# C-1-tetrahydrofolate synthase, cytoplasmic (Mthfd1) in Rattus norvegicus

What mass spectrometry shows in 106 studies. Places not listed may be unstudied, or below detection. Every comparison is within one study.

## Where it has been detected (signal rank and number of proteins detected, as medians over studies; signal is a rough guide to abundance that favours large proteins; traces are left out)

thymus [#36 of 3800 (1 study)]
bronchoalveolar lavage fluid [#21 of 1100 (1 study)]
neurointermediate lobe of pituitary [#190 of 7400 (2 studies, 170 to 210)]
Sertoli cells [#170 of 4400 (1 study)]
heart primordium [#260 of 7200 (1 study)]
oligodendrocyte precursor cells [#200 of 3400 (1 study)]
RCS cells [#230 of 3400 (1 study)]
primitive heart tube [#350 of 7100 (1 study)]
liver [#240 of 3300 (13 studies, middle half 150 to 270)]
kidney tubules [#360 of 5900 (1 study)]
PC12 cells [#300 of 3600 (3 studies, 170 to 1000)]
INS-1 cells [#380 of 5000 (1 study)]
kidney [#340 of 4000 (6 studies, 190 to 490)]
INS-1 832/13 cells [#350 of 3200 (1 study)]
astrocytes [#370 of 3700 (1 study)]
cerebellar white matter [#430 of 4900 (1 study)]
right atrium [#490 of 5700 (1 study)]
left atrium [#490 of 5600 (1 study)]
cerebellum molecular layer [#490 of 5100 (1 study)]
ependymal cells [#230 of 1100 (1 study)]
R28 cells [#460 of 4200 (1 study)]
lateral septum [#440 of 3800 (1 study)]
trigeminal ganglion [#520 of 4800 (1 study)]
spermatocytes [#510 of 4300 (1 study)]
right ventricle [#580 of 5300 (1 study)]
cardiomyocytes [#490 of 3500 (4 studies, 220 to 1700)]
ovary [#410 of 2400 (1 study)]
left ventricle [#630 of 5400 (1 study)]
urine [#380 of 1900 (1 study)]
cardiomyocyte-neuron co-culture [#430 of 2500 (1 study)]
spleen [#460 of 2600 (1 study)]
heart left ventricle [#570 of 3300 (4 studies, 370 to 880)]
submandibular gland [#700 of 4700 (1 study)]
blood [#380 of 1400 (1 study)]
glomerulus [#840 of 6200 (1 study)]
medial amygdala [#730 of 4500 (1 study)]
spermatids [#720 of 4200 (1 study)]
INS-1E cells [#890 of 6300 (2 studies, 350 to 1400)]
prostate [#700 of 3900 (1 study)]
primary hepatocytes [#560 of 2200 (1 study)]
muscle [#460 of 1400 (1 study)]
cardiac fibroblasts [#630 of 2800 (1 study)]
frontal cortex [#920 of 5800 (2 studies, 530 to 1300)]
cortical neurons [#830 of 4700 (1 study)]
nucleus accumbens [#960 of 5900 (2 studies, 760 to 1200)]
hippocampus [#820 of 4200 (10 studies, middle half 660 to 1000)]
lung [#910 of 5100 (3 studies, 840 to 1200)]
NR8383 cells [#790 of 3700 (2 studies, 690 to 890)]
heart [#830 of 4000 (11 studies, middle half 620 to 1100)]
heart ventricle [#620 of 2100 (1 study)]
skeletal muscle [#710 of 2600 (2 studies, 540 to 880)]
cultured neuronal cells [#1100 of 6300 (1 study)]
medial prefrontal cortex [#940 of 4500 (1 study)]
C6 cells [#520 of 1300 (1 study)]
spinal cord [#1100 of 5500 (4 studies, 850 to 1100)]
cerebrospinal fluid [#460 of 990 (1 study)]
cochlea [#680 of 2000 (1 study)]
brain [#850 of 3000 (8 studies, middle half 810 to 910)]
testis [#900 of 3000 (4 studies, 700 to 1200)]
liver microtissues [#520 of 880 (1 study)]
neocortex [#1000 of 3300 (1 study)]
NR8383 macrophages [#650 of 1300 (1 study)]
plantaris muscle [#600 of 1100 (1 study)]
cerebral cortex [#1300 of 3900 (1 study)]
bone marrow mesenchymal stromal cells [#2100 of 7300 (1 study)]
visual cortex [#1100 of 1900 (1 study)]
colon [#1100 of 1800 (1 study)]
spinal dorsal horn [#1100 of 1700 (1 study)]
atrial cardiomyocytes [#2500 of 4400 (1 study)]

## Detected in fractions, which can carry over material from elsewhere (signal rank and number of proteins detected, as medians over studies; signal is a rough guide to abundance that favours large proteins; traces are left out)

L6 myoblasts, membranes [#290 of 6200 (1 study)]
right ventricle, mitochondria [#320 of 2500 (1 study)]
PC12 cells, culture medium [#280 of 1900 (1 study)]
brain, synaptic vesicles [#440 of 3200 (1 study)]
frontal cortex, synaptosomes [#650 of 6700 (1 study)]
INS-1E cells, cytoplasm [#690 of 6800 (1 study)]
liver, microsomes [#620 of 5400 (1 study)]
hippocampus, synaptoneurosomes [#580 of 3800 (1 study)]
INS-1E cells, membranes [#2600 of 9300 (1 study)]

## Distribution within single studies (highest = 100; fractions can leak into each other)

liver 100, kidney 62, spleen 25, skeletal muscle 23, down to lung 11
kidney 100, skeletal muscle 35, testis 24, lung 23
liver 100, kidney 76, brain 27, testis 26
tumor cell spheroids 100, angiotumoroids 52, microvascular fragment spheroids 38
fractions of INS-1E cells: cytoplasm 100, whole 31, membranes 13, nucleus 2

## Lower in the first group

angiotumoroid (tumor cells plus microvascular fragments) vs tumor cell spheroid — angiotumoroids of primary rat breast tumor cells co-cultured with adipose-derived microvascular fragments in low-attachment culture vs spheroids of primary rat breast tumor cells grown in low-attachment culture — 1.8× (n=4)

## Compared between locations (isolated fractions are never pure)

brain vs liver — Rattus norvegicus — 3.6× lower (n=3)
defect callus with scaffold vs contralateral bone, diabetic rats, 21 days — femoral bone tissue of rats — 1.6× lower (n=4)
cytoplasm vs total lysate — Rattus norvegicus INS-1E cells — 2.4× higher (n=3)
membrane fraction vs total lysate — Rattus norvegicus INS-1E cells — 2.9× lower (n=3)
nucleus vs total lysate — Rattus norvegicus INS-1E cells — 14× lower (n=3)
kidney vs lung — Rattus norvegicus — 6.5× higher (n=8, technical repeats)
tubules vs glomeruli, after ex vivo perifusion — Rattus norvegicus — 4.1× higher (n=3)
liver vs brain — Rattus norvegicus — 8.1× higher (n=8, technical repeats)
lung vs kidney — Rattus norvegicus — 4.6× lower (n=4)
skeletal muscle vs liver, both fresh frozen — Rattus norvegicus — 2.8× lower (n=4)
skeletal muscle vs heart — Rattus norvegicus — 2.2× higher (n=8, technical repeats)
leg muscle vs kidney — Rattus norvegicus — 2.6× lower (n=4)
testis vs liver, both fresh frozen — Rattus norvegicus — 4× lower (n=4)
testis vs kidney — Rattus norvegicus — 4× lower (n=4)
testis vs liver — Rattus norvegicus — 3.7× lower (n=3)